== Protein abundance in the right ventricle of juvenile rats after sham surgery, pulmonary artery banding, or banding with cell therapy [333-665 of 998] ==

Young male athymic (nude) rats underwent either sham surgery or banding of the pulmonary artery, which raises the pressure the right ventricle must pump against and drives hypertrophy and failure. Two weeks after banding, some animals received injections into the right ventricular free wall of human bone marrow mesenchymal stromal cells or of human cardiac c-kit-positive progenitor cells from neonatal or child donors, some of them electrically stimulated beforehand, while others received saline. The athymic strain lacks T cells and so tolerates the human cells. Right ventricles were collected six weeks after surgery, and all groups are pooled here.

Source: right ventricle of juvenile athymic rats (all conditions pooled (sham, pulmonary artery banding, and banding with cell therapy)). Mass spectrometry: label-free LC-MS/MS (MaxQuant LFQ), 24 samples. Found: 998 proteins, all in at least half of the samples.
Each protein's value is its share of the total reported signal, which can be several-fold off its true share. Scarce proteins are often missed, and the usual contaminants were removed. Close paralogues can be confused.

* Glo1 Lactoylglutathione lyase; 130 ppm
* Eef1d Elongation factor 1-delta; 130 ppm
* Pacsin1 Protein kinase C and casein kinase substrate in neurons protein 1; 130 ppm, detected in 22 of 24
* Selenbp1 Methanethiol oxidase; 120 ppm
* Uba1 Ubiquitin-like modifier-activating enzyme 1; 120 ppm
* Tst Thiosulfate sulfurtransferase; 120 ppm
* Txn2 Thioredoxin, mitochondrial; 120 ppm
* Ak3 GTP:AMP phosphotransferase AK3, mitochondrial; 120 ppm
* Ptgr2 Prostaglandin reductase 2; 120 ppm
* Timm44 Mitochondrial import inner membrane translocase subunit TIM44; 120 ppm
* Col1a1 Collagen alpha-1(I) chain; 120 ppm
* Hsp90aa1 Heat shock protein HSP 90-alpha; 120 ppm
* Bckdha 2-oxoisovalerate dehydrogenase subunit alpha, mitochondrial; 120 ppm
* Rps3 Small ribosomal subunit protein uS3; 120 ppm
* Cmbl Carboxymethylenebutenolidase homolog; 120 ppm
* Nit2 Omega-amidase NIT2; 120 ppm
* Synpo2 Synaptopodin-2; 120 ppm
* Plg Plasminogen; 120 ppm
* Eif4a2 Eukaryotic initiation factor 4A-II; 120 ppm
* Cdh2 Cadherin-2; 120 ppm
* Gyg1 Glycogenin-1; 110 ppm
* Rab11b/Rab11a Ras-related protein Rab-11B; 110 ppm
* Gnai2 Guanine nucleotide-binding protein G(i) subunit alpha-2; 110 ppm
* Fgg Fibrinogen gamma chain; 110 ppm
* Trap1 Heat shock protein 75 kDa, mitochondrial; 110 ppm
* Lypla1 Acyl-protein thioesterase 1; 110 ppm
* S100a6 Protein S100-A6; 110 ppm, detected in 23 of 24
* Ptgr1 Prostaglandin reductase 1; 110 ppm
* Atic Bifunctional purine biosynthesis protein ATIC; 110 ppm
* Ctsd Cathepsin D; 110 ppm
* Lonp1 Lon protease homolog, mitochondrial; 110 ppm
* Rhoa Transforming protein RhoA; 110 ppm
* Rps3a Small ribosomal subunit protein eS1; 110 ppm
* Cavin4 Caveolae-associated protein 4; 110 ppm
* Fetub Fetuin-B; 110 ppm
* Adprhl1 Inactive ADP-ribosyltransferase ARH2; 110 ppm
* Map4 Microtubule-associated protein 4; 110 ppm
* Ppif Peptidyl-prolyl cis-trans isomerase F, mitochondrial; 110 ppm
* Hspb8 Heat shock protein beta-8; 110 ppm
* Slmap Sarcolemmal membrane-associated protein; 110 ppm
* Ywhag 14-3-3 protein gamma; 100 ppm
* Hsp90b1 Endoplasmin; 100 ppm
* Myo1c Unconventional myosin-Ic; 100 ppm
* Clip1 CAP-Gly domain-containing linker protein 1; 100 ppm
* Tagln Transgelin; 100 ppm
* Esd S-formylglutathione hydrolase; 100 ppm
* Tpt1 Translationally-controlled tumor protein; 100 ppm
* Psme1 Proteasome activator complex subunit 1; 100 ppm
* Rpsa Small ribosomal subunit protein uS2; 100 ppm
* Aldh7a1 Alpha-aminoadipic semialdehyde dehydrogenase; 100 ppm
* Canx Calnexin; 100 ppm
* Hspa4 Heat shock 70 kDa protein 4; 100 ppm
* Psap Prosaposin; 99 ppm
* Anxa3 Annexin A3; 99 ppm
* Dnm1l Dynamin-1-like protein; 99 ppm
* Smpx Small muscular protein; 99 ppm
* Ak2 Adenylate kinase 2, mitochondrial; 99 ppm
* Rps19 Small ribosomal subunit protein eS19; 99 ppm
* Ube2n Ubiquitin-conjugating enzyme E2 N; 98 ppm
* Bckdhb 2-oxoisovalerate dehydrogenase subunit beta, mitochondrial; 97 ppm
* Rpl4 Large ribosomal subunit protein uL4; 97 ppm
* Mlycd Malonyl-CoA decarboxylase, mitochondrial; 96 ppm
* Capza2 F-actin-capping protein subunit alpha-2; 96 ppm
* Fabp5 Fatty acid-binding protein 5; 94 ppm
* Apoe Apolipoprotein E; 94 ppm
* Ces1d Carboxylesterase 1D; 94 ppm
* Gys1 Glycogen [starch] synthase, muscle; 93 ppm
* Rpl8 Large ribosomal subunit protein uL2; 93 ppm
* Arf5 ADP-ribosylation factor 5; 93 ppm
* Ola1 Obg-like ATPase 1; 93 ppm
* Fam210a Protein FAM210A; 92 ppm
* Cct3 T-complex protein 1 subunit gamma; 92 ppm
* Cdc42 Cell division control protein 42 homolog; 92 ppm
* Reep5 Receptor expression-enhancing protein 5; 91 ppm
* Idh1 Isocitrate dehydrogenase [NADP] cytoplasmic; 91 ppm
* Coq6 Ubiquinone biosynthesis monooxygenase COQ6, mitochondrial; 91 ppm
* Pdk1 [Pyruvate dehydrogenase (acetyl-transferring)] kinase isozyme 1, mitochondrial; 90 ppm
* Rlc-a/Myl12b Myosin regulatory light chain RLC-A; 90 ppm
* Cyb5r3 NADH-cytochrome b5 reductase 3; 89 ppm
* Rtn4 Reticulon-4; 89 ppm
* Serpina3n Serine protease inhibitor A3N; 87 ppm
* Ptges3 Prostaglandin E synthase 3; 86 ppm
* Rpl6 Large ribosomal subunit protein eL6; 86 ppm
* Mlip Muscular LMNA-interacting protein; 85 ppm
* Grpel1 GrpE protein homolog 1, mitochondrial; 85 ppm
* Cct2 T-complex protein 1 subunit beta; 84 ppm
* Rpl7a Large ribosomal subunit protein eL8; 84 ppm
* Rack1 Small ribosomal subunit protein RACK1; 83 ppm
* Rmdn1 Regulator of microtubule dynamics protein 1; 83 ppm
* Cbr1 Carbonyl reductase [NADPH] 1; 83 ppm
* Pkn2 Serine/threonine-protein kinase N2; 83 ppm, detected in 22 of 24
* Clic4 Chloride intracellular channel protein 4; 83 ppm
* H2az1 Histone H2A.Z; 81 ppm
* Gstp1 Glutathione S-transferase P; 80 ppm
* Rpl23a Large ribosomal subunit protein uL23; 80 ppm
* Klhl41 Kelch-like protein 41; 80 ppm
* Plce1 1-phosphatidylinositol 4,5-bisphosphate phosphodiesterase epsilon-1; 80 ppm, detected in 23 of 24
* Rps12 Small ribosomal subunit protein eS12; 78 ppm
* Stip1 Stress-induced-phosphoprotein 1; 78 ppm
* Pacsin2 Protein kinase C and casein kinase substrate in neurons 2 protein; 75 ppm
* Rplp0 Large ribosomal subunit protein uL10; 75 ppm
* Inpp5d Phosphatidylinositol 3,4,5-trisphosphate 5-phosphatase 1; 74 ppm, detected in 22 of 24
* Ufd1 Ubiquitin recognition factor in ER-associated degradation protein 1; 74 ppm, detected in 22 of 24
* Nucb1 Nucleobindin-1; 73 ppm
* Scp2 Sterol carrier protein 2; 73 ppm
* Rnh1 Ribonuclease inhibitor; 72 ppm
* Itgb1 Integrin beta-1; 72 ppm
* Tuba1b Tubulin alpha-1B chain; 72 ppm
* Adh5 Alcohol dehydrogenase class-3; 72 ppm
* Rps11 Small ribosomal subunit protein uS17; 72 ppm
* Hspb7 Heat shock protein beta-7; 71 ppm
* Anxa1 Annexin A1; 71 ppm
* Gmpr GMP reductase 1; 71 ppm
* Fahd2a Oxaloacetate tautomerase Fahd2a, mitochondrial; 70 ppm
* Timm8a Mitochondrial import inner membrane translocase subunit Tim8 A; 70 ppm
* Hsd17b4 Peroxisomal multifunctional enzyme type 2; 70 ppm
* Cltb Clathrin light chain B; 69 ppm
* Ankrd1 Ankyrin repeat domain-containing protein 1; 69 ppm
* Mvp Major vault protein; 69 ppm
* Psma6 Proteasome subunit alpha type-6; 69 ppm
* Psma3 Proteasome subunit alpha type-3; 68 ppm
* Rps20 Small ribosomal subunit protein uS10; 68 ppm
* H1-0 Histone H1.0; 68 ppm
* Sccpdh Saccharopine dehydrogenase-like oxidoreductase; 67 ppm
* Hp Haptoglobin; 66 ppm
* Gstk1 Glutathione S-transferase kappa 1; 66 ppm
* Mtr Methionine synthase; 66 ppm
* Pcmt1 Protein-L-isoaspartate(D-aspartate) O-methyltransferase; 65 ppm
* Timm21 Mitochondrial import inner membrane translocase subunit Tim21; 65 ppm
* Cav3 Caveolin-3; 65 ppm
* Hnrnpu Heterogeneous nuclear ribonucleoprotein U; 65 ppm
* Tagln2 Transgelin-2; 64 ppm
* Aco1 Cytoplasmic aconitate hydratase; 63 ppm
* Ppp2r1b Serine/threonine-protein phosphatase 2A 65 kDa regulatory subunit A beta isoform; 62 ppm
* Rps9 Small ribosomal subunit protein uS4; 62 ppm
* Cct4 T-complex protein 1 subunit delta; 61 ppm
* Ywhaq 14-3-3 protein theta; 61 ppm
* Gsto1 Glutathione S-transferase omega-1; 61 ppm
* Mt-atp8 ATP synthase F(0) complex subunit 8; 61 ppm, detected in 22 of 24
* Aarsd1 Alanyl-tRNA editing protein Aarsd1; 61 ppm, detected in 23 of 24
* Rpl10a Large ribosomal subunit protein uL1; 60 ppm
* Ppp2ca/Ppp2cb Serine/threonine-protein phosphatase 2A catalytic subunit alpha isoform; 60 ppm
* Kif5b Kinesin-1 heavy chain; 60 ppm
* Ahcy Adenosylhomocysteinase; 60 ppm
* Mylk3 Myosin light chain kinase 3; 60 ppm
* Sdhd Succinate dehydrogenase [ubiquinone] cytochrome b small subunit, mitochondrial; 59 ppm
* Gstz1 Maleylacetoacetate isomerase; 59 ppm
* Flot1 Flotillin-1; 58 ppm
* Anp32a Acidic leucine-rich nuclear phosphoprotein 32 family member A; 58 ppm
* Abcb8 Mitochondrial potassium channel ATP-binding subunit; 58 ppm
* Rps14 Small ribosomal subunit protein uS11; 57 ppm
* Hk2 Hexokinase-2; 57 ppm
* Acy1a Aminoacylase-1A; 56 ppm
* Fn1 Fibronectin; 56 ppm
* Prkaca/Prkacb cAMP-dependent protein kinase catalytic subunit alpha; 56 ppm
* Tcp1 T-complex protein 1 subunit alpha; 56 ppm
* Rps15a Small ribosomal subunit protein uS8; 56 ppm
* Hmgcl Hydroxymethylglutaryl-CoA lyase, mitochondrial; 56 ppm
* Arf3/Arf1/Arf2 ADP-ribosylation factor 3; 55 ppm
* Rps8 Small ribosomal subunit protein eS8; 55 ppm
* Pdia6 Protein disulfide-isomerase A6; 54 ppm
* Rpl17 Large ribosomal subunit protein uL22; 54 ppm
* Cstb Cystatin-B; 54 ppm
* Cct5 T-complex protein 1 subunit epsilon; 54 ppm
* Nid1 Nidogen-1; 54 ppm
* Pbxip1 Pre-B-cell leukemia transcription factor-interacting protein 1; 53 ppm
* Rps4x Small ribosomal subunit protein eS4; 53 ppm
* Bcam Basal cell adhesion molecule; 53 ppm
* Tpm2 Tropomyosin beta chain; 53 ppm
* Cand1 Cullin-associated NEDD8-dissociated protein 1; 52 ppm
* Tmem126a Transmembrane protein 126A; 52 ppm
* Cp Ceruloplasmin; 52 ppm
* Eif3j Eukaryotic translation initiation factor 3 subunit J; 51 ppm
* Sptbn2 Spectrin beta chain, non-erythrocytic 2; 51 ppm
* Rps18 Small ribosomal subunit protein uS13; 50 ppm
* Rpl22 Large ribosomal subunit protein eL22; 50 ppm
* Rpl21 Large ribosomal subunit protein eL21; 49 ppm
* Clybl Citramalyl-CoA lyase, mitochondrial; 49 ppm
* Gja1 Gap junction alpha-1 protein; 49 ppm
* Ap2b1 AP-2 complex subunit beta; 49 ppm
* Micos10 MICOS complex subunit Mic10; 49 ppm, detected in 23 of 24
* Gfm1 Elongation factor G, mitochondrial; 49 ppm
* Pls3 Plastin-3; 48 ppm
* Coq3 Ubiquinone biosynthesis O-methyltransferase, mitochondrial; 48 ppm
* Sirt5 NAD-dependent protein deacylase sirtuin-5, mitochondrial; 48 ppm
* Lonp2 Lon protease homolog 2, peroxisomal; 48 ppm, detected in 17 of 24
* Elob Elongin-B; 48 ppm
* Dnaja2 DnaJ homolog subfamily A member 2; 48 ppm
* Ppib Peptidyl-prolyl cis-trans isomerase B; 47 ppm
* Gpc1 Glypican-1; 47 ppm
* Lmod2 Leiomodin-2; 47 ppm
* Atad1 Outer mitochondrial transmembrane helix translocase; 47 ppm
* Ctnnb1 Catenin beta-1; 47 ppm
* Rps27/Rps27l Small ribosomal subunit protein eS27; 47 ppm
* Vapb Vesicle-associated membrane protein-associated protein B; 47 ppm
* Ociad1 OCIA domain-containing protein 1; 47 ppm
* Psmd11 26S proteasome non-ATPase regulatory subunit 11; 47 ppm
* Bpnt1 3'(2'),5'-bisphosphate nucleotidase 1; 47 ppm, detected in 23 of 24
* Mcpt1 Mast cell protease 1; 46 ppm
* Ilk Scaffold protein ILK; 46 ppm
* Serbp1 SERPINE1 mRNA-binding protein 1; 46 ppm
* Dars1 Aspartate--tRNA ligase, cytoplasmic; 46 ppm
* Rps2 Small ribosomal subunit protein uS5; 46 ppm
* Abcb7 Iron-sulfur clusters transporter ABCB7, mitochondrial; 46 ppm
* Csrp1 Cysteine and glycine-rich protein 1; 45 ppm
* Afm Afamin; 45 ppm
* Psmc3 26S proteasome regulatory subunit 6A; 45 ppm
* Nampt Nicotinamide phosphoribosyltransferase; 45 ppm
* Aprt Adenine phosphoribosyltransferase; 45 ppm
* Hrg Histidine-rich glycoprotein; 45 ppm
* Myh11 Myosin-11; 45 ppm
* Rpl12 Large ribosomal subunit protein uL11; 45 ppm
* Rab2a Ras-related protein Rab-2A; 45 ppm
* Qdpr Dihydropteridine reductase; 45 ppm
* Atp1a2 Sodium/potassium-transporting ATPase subunit alpha-2; 44 ppm
* Npm1 Nucleophosmin; 44 ppm
* Glod4 Glyoxalase domain-containing protein 4; 44 ppm
* Timm10 Mitochondrial import inner membrane translocase subunit Tim10; 43 ppm, detected in 23 of 24
* Psma7 Proteasome subunit alpha type-7; 43 ppm
* Rap1a Ras-related protein Rap-1A; 43 ppm
* Tpm4 Tropomyosin alpha-4 chain; 43 ppm
* Ddx39b/Ddx39a Spliceosome RNA helicase Ddx39b; 43 ppm
* Rps16 Small ribosomal subunit protein uS9; 42 ppm
* Timm9 Mitochondrial import inner membrane translocase subunit Tim9; 42 ppm
* Cap1 Adenylyl cyclase-associated protein 1; 42 ppm
* Rpl19 Large ribosomal subunit protein eL19; 42 ppm, detected in 22 of 24
* Rpn1 Dolichyl-diphosphooligosaccharide--protein glycosyltransferase subunit 1; 42 ppm
* Igh-1a Ig gamma-2B chain C region; 41 ppm
* Rps17 Small ribosomal subunit protein eS17; 41 ppm
* Rbl2 Retinoblastoma-like protein 2; 41 ppm, detected in 17 of 24
* Hnrnph1 Heterogeneous nuclear ribonucleoprotein H; 41 ppm
* Mt-nd1 NADH-ubiquinone oxidoreductase chain 1; 41 ppm
* Ezr Ezrin; 41 ppm
* Rpl7 Large ribosomal subunit protein uL30; 41 ppm
* Suox Sulfite oxidase, mitochondrial; 41 ppm
* Flot2 Flotillin-2; 41 ppm
* Kpnb1 Importin subunit beta-1; 40 ppm
* Rpl18 Large ribosomal subunit protein eL18; 40 ppm
* Pyroxd2 Pyridine nucleotide-disulfide oxidoreductase domain-containing protein 2; 40 ppm
* Ddah2 Putative hydrolase DDAH2; 40 ppm
* Fis1 Mitochondrial fission 1 protein; 40 ppm
* Ncl Nucleolin; 39 ppm
* Cyb5a Cytochrome b5; 39 ppm
* Ddx1 ATP-dependent RNA helicase DDX1; 39 ppm
* Coq7 NADPH-dependent 3-demethoxyubiquinone 3-hydroxylase, mitochondrial; 39 ppm
* Auh Methylglutaconyl-CoA hydratase, mitochondrial; 39 ppm
* Rpl18a Large ribosomal subunit protein eL20; 39 ppm, detected in 21 of 24
* Aldh1a1 Aldehyde dehydrogenase 1A1; 39 ppm
* Hspa1b/Hspa1a Heat shock 70 kDa protein 1B; 39 ppm
* Nqo2 Ribosyldihydronicotinamide dehydrogenase [quinone]; 38 ppm
* Sord Sorbitol dehydrogenase; 38 ppm
* Psma1 Proteasome subunit alpha type-1; 38 ppm
* Rab14 Ras-related protein Rab-14; 38 ppm
* Anxa4 Annexin A4; 37 ppm
* Actr3 Actin-related protein 3; 37 ppm
* Pa2g4 Proliferation-associated protein 2G4; 37 ppm
* Kif27 Kinesin-like protein KIF27; 37 ppm
* Kyat3 Kynurenine--oxoglutarate transaminase 3; 37 ppm
* Actr1a Alpha-centractin; 37 ppm
* Sh3glb1 Endophilin-B1; 37 ppm
* Nid2 Nidogen-2; 37 ppm
* Ces1c Carboxylesterase 1C; 36 ppm
* Psmb6 Proteasome subunit beta type-6; 36 ppm
* Dmac2l ATP synthase subunit s, mitochondrial; 36 ppm
* Coq5 2-methoxy-6-polyprenyl-1,4-benzoquinol methylase, mitochondrial; 36 ppm
* Mfn1 Mitofusin-1; 36 ppm
* Dynll2/Dynll1 Dynein light chain 2, cytoplasmic; 36 ppm
* Ywhab 14-3-3 protein beta/alpha; 35 ppm
* Acp1 Low molecular weight phosphotyrosine protein phosphatase; 35 ppm
* Tkt Transketolase; 35 ppm
* Rpl9 Large ribosomal subunit protein uL6; 35 ppm
* Psmd2 26S proteasome non-ATPase regulatory subunit 2; 35 ppm
* Gdi1 Rab GDP dissociation inhibitor alpha; 34 ppm
* Pgls 6-phosphogluconolactonase; 34 ppm
* Rps28 Small ribosomal subunit protein eS28; 34 ppm
* Capn2 Calpain-2 catalytic subunit; 34 ppm
* Rpl11 Large ribosomal subunit protein uL5; 34 ppm, detected in 23 of 24
* Gak Cyclin-G-associated kinase; 34 ppm, detected in 20 of 24
* Fbln5 Fibulin-5; 34 ppm
* Hnrnpm Heterogeneous nuclear ribonucleoprotein M; 33 ppm
* Pc Pyruvate carboxylase, mitochondrial; 33 ppm
* Ube2d3/Ube2d2 Ubiquitin-conjugating enzyme E2 D3; 33 ppm
* Coro6 Coronin-6; 32 ppm
* Cox7c Cytochrome c oxidase subunit 7C, mitochondrial; 32 ppm
* Gcsh Glycine cleavage system H protein, mitochondrial; 32 ppm
* Rps5 Small ribosomal subunit protein uS7; 32 ppm
* Macf1 Microtubule-actin cross-linking factor 1; 32 ppm, detected in 23 of 24
* Vars1 Valine--tRNA ligase; 32 ppm
* Rpl15 Large ribosomal subunit protein eL15; 31 ppm
* Rpl30 Large ribosomal subunit protein eL30; 31 ppm
* Pmpca Mitochondrial-processing peptidase subunit alpha; 30 ppm
* Camk2d/Camk2a/Camk2b Calcium/calmodulin-dependent protein kinase type II subunit delta; 30 ppm
* Psma2 Proteasome subunit alpha type-2; 30 ppm
* Rps13 Small ribosomal subunit protein uS15; 30 ppm
* Ptma Prothymosin alpha; 30 ppm, detected in 23 of 24
* Macroh2a1 Core histone macro-H2A.1; 29 ppm
* Rps7 Small ribosomal subunit protein eS7; 29 ppm
* Actr2 Actin-related protein 2; 29 ppm
* Oat Ornithine aminotransferase, mitochondrial; 29 ppm
* Gnb1 Guanine nucleotide-binding protein G(I)/G(S)/G(T) subunit beta-1; 29 ppm
* St13 Hsc70-interacting protein; 29 ppm
* Txnl1 Thioredoxin-like protein 1; 28 ppm
* Psmb1 Proteasome subunit beta type-1; 28 ppm, detected in 18 of 24
* Arl8b ADP-ribosylation factor-like protein 8B; 28 ppm
* P20759 Ig gamma-1 chain C region; 28 ppm
* Uso1 General vesicular transport factor p115; 28 ppm
* Rpl3 Large ribosomal subunit protein uL3; 28 ppm
* Apoh Beta-2-glycoprotein 1; 28 ppm
* Map1a Microtubule-associated protein 1A; 28 ppm
* Gsta3/Gsta2/Gsta1 Glutathione S-transferase alpha-3; 28 ppm
* Synpo Synaptopodin; 28 ppm
* Eif2s3y/Eif2s3 Eukaryotic translation initiation factor 2 subunit 3, Y-linked; 27 ppm
* Hsd17b8 (3R)-3-hydroxyacyl-CoA dehydrogenase; 27 ppm
* Hnrnpa1 Heterogeneous nuclear ribonucleoprotein A1; 27 ppm, detected in 23 of 24
* Nsfl1c NSFL1 cofactor p47; 27 ppm
* Sar1b Small COPII coat GTPase SAR1B; 27 ppm
* Psma5 Proteasome subunit alpha type-5; 27 ppm
* Jph2 Junctophilin-2; 27 ppm
* Ube2v2 Ubiquitin-conjugating enzyme E2 variant 2; 27 ppm, detected in 23 of 24
* Dctn2 Dynactin subunit 2; 26 ppm
* Taldo1 Transaldolase; 26 ppm
* Clu Clusterin; 26 ppm
* Ppp1r12a Protein phosphatase 1 regulatory subunit 12A; 26 ppm
* Calu Calumenin; 26 ppm
* Tars1/Tars2 Threonine--tRNA ligase 1, cytoplasmic; 26 ppm, detected in 22 of 24
* Sardh Sarcosine dehydrogenase, mitochondrial; 26 ppm, detected in 23 of 24
* Itih3 Inter-alpha-trypsin inhibitor heavy chain H3; 26 ppm
* Gstm7 Glutathione S-transferase Mu 7; 26 ppm
* Cndp2 Cytosolic non-specific dipeptidase; 26 ppm
* Rpl13 Large ribosomal subunit protein eL13; 26 ppm
* Psme2 Proteasome activator complex subunit 2; 25 ppm
* Pmpcb Mitochondrial-processing peptidase subunit beta; 25 ppm
* Slc2a4 Solute carrier family 2, facilitated glucose transporter member 4; 25 ppm